Glyoxalase domain-containing protein 4 (Glod4) in Rattus norvegicus [Q5I0D1]

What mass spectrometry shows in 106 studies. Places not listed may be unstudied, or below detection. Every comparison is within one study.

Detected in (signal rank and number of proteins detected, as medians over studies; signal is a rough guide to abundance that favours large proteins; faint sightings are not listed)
• NR8383 macrophages [#160 of 1300 (1 study)]
• trigeminal ganglion [#360 of 4800 (1 study)]
• cultured neuronal cells [#410 of 6300 (1 study)]
• NR8383 cells [#340 of 3700 (2 studies, 180 to 490)]
• neurointermediate lobe of pituitary [#540 of 7400 (2 studies, 450 to 640)]
• lateral septum [#390 of 3800 (1 study)]
• frontal cortex [#490 of 5800 (2 studies, 480 to 490)]
• submandibular gland [#450 of 4700 (1 study)]
• cerebellar white matter [#500 of 4900 (1 study)]
• medial prefrontal cortex [#500 of 4500 (1 study)]
• spleen [#390 of 2600 (1 study)]
• saliva [#150 of 360 (1 study)]
• primitive heart tube [#690 of 7100 (1 study)]
• INS-1 832/13 cells [#480 of 3200 (1 study)]
• heart primordium [#780 of 7200 (1 study)]
• INS-1E cells [#730 of 6300 (2 studies, 500 to 970)]
• cerebellum molecular layer [#690 of 5100 (1 study)]
• heart left ventricle [#560 of 3300 (4 studies, 280 to 860)]
• PC12 cells [#590 of 3600 (3 studies, 120 to 730)]
• Sertoli cells [#690 of 4400 (1 study)]
• hippocampus [#710 of 4400 (9 studies, middle half 620 to 960)]
• cerebral cortex [#670 of 3900 (1 study)]
• colon [#460 of 1800 (1 study)]
• thymus [#670 of 3800 (1 study)]
• spermatocytes [#740 of 4300 (1 study)]
• spinal cord [#860 of 5500 (4 studies, 440 to 1300)]
• spermatids [#760 of 4200 (1 study)]
• lung [#840 of 5100 (3 studies, 580 to 850)]
• heart [#760 of 4000 (11 studies, middle half 640 to 970)]
• cortical neurons [#710 of 3300 (2 studies, 600 to 820)]
• visual cortex [#540 of 1900 (1 study)]
• neocortex [#730 of 3300 (1 study)]
• kidney [#810 of 4000 (6 studies, 560 to 1200)]
• cardiomyocytes [#770 of 3500 (4 studies, 610 to 1000)]
• testis [#720 of 3000 (4 studies, 560 to 800)]
• bronchoalveolar lavage fluid [#290 of 470 (1 study)]
• kidney tubules [#1100 of 5900 (1 study)]
• right atrium [#1100 of 5700 (1 study)]
• left atrium [#1000 of 5600 (1 study)]
• prostate [#880 of 3900 (1 study)]
• cerebrospinal fluid [#460 of 990 (1 study)]
• medial amygdala [#980 of 4500 (1 study)]
• RCS cells [#870 of 3400 (1 study)]
• INS-1 cells [#1100 of 5000 (1 study)]
• C6 cells [#550 of 1300 (1 study)]
• heart ventricle [#700 of 2100 (1 study)]
• brain [#870 of 3200 (9 studies, middle half 830 to 960)]
• ependymal cells [#520 of 1100 (1 study)]
• left ventricle [#1200 of 5400 (1 study)]
• glomerulus [#1300 of 6200 (1 study)]
• right ventricle [#920 of 3200 (2 studies, 550 to 1300)]
• retina [#440 of 690 (1 study)]
• skin [#480 of 780 (1 study)]
• bone marrow mesenchymal stromal cells [#1500 of 7300 (1 study)]
• spinal dorsal horn [#770 of 1700 (1 study)]
• liver [#1100 of 3300 (13 studies, middle half 930 to 1300)]
• cardiac fibroblasts [#1000 of 2800 (1 study)]
• astrocytes [#1200 of 3700 (1 study)]
• urine [#870 of 1900 (1 study)]
• skeletal muscle [#1100 of 2600 (2 studies, 830 to 1300)]
• cochlea [#960 of 2000 (1 study)]
• primary hepatocytes [#1100 of 2200 (1 study)]
• oligodendrocyte precursor cells [#1500 of 3400 (1 study)]
• ovary [#1300 of 2400 (1 study)]
• cardiomyocyte-neuron co-culture [#1400 of 2500 (1 study)]
• nucleus accumbens [#2300 of 5900 (2 studies, 890 to 3700)]
• atrial cardiomyocytes [#2100 of 4400 (1 study)]

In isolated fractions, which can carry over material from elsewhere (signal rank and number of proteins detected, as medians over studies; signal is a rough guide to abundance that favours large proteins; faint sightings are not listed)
• INS-1E cells, cytoplasm [#370 of 6800 (1 study)]
• PC12 cells, culture medium [#200 of 1600 (2 studies, 150 to 250)]
• cultured neuronal cells, culture medium [#270 of 2900 (1 study)]
• prefrontal cortex, synaptosol [#170 of 850 (1 study)]
• prefrontal cortex, cytosol [#200 of 1200 (2 studies)]
• NR8383 cells, culture medium [#200 of 780 (1 study)]
• prefrontal cortex, non-synaptic mitochondria [#260 of 960 (1 study)]
• frontal cortex, synaptosomes [#700 of 6700 (1 study)]
• hippocampus, synaptoneurosomes [#890 of 3800 (1 study)]

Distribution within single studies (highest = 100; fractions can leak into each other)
• spleen 100, brain 84, testis 79, kidney 74, down to skeletal muscle 35
• fractions of INS-1E cells: cytoplasm 100, whole 24, membranes 2, nucleus 1

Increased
• angiotumoroid (tumor cells plus microvascular fragments) vs microvascular fragment spheroid, in angiotumoroids of primary rat breast tumor cells co-cultured with adipose-derived microvascular fragments in low-attachment culture vs spheroids of rat adipose-derived microvascular fragments grown in low-attachment culture: 1.5-fold (n=4)
• 3 days of differentiation vs undifferentiated myoblasts, in membrane-enriched fraction of rat L6 myoblast cell line differentiated into myotubes: 1.4-fold (n=3)
• 7-day myotubes vs undifferentiated myoblasts, in membrane-enriched fraction of rat L6 myoblast cell line differentiated into myotubes: 2.1-fold (n=3)

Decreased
• bile acid diet (1% w/w, 10 days) vs control diet, in colonic epithelial cells isolated from male Wistar Munich rats: 1.4-fold (n=5)

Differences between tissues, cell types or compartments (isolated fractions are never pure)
• cytoplasm vs total lysate, in Rattus norvegicus INS-1E cells: 2.8-fold higher (n=3)
• membrane fraction vs total lysate, in Rattus norvegicus INS-1E cells: 15-fold lower (n=3)
• nucleus vs total lysate, in Rattus norvegicus INS-1E cells: 28-fold lower (n=3)
• leg muscle vs kidney, in Rattus norvegicus: 1.6-fold lower (n=4)
• testis vs liver, both fresh frozen, in Rattus norvegicus: 4-fold higher (n=4)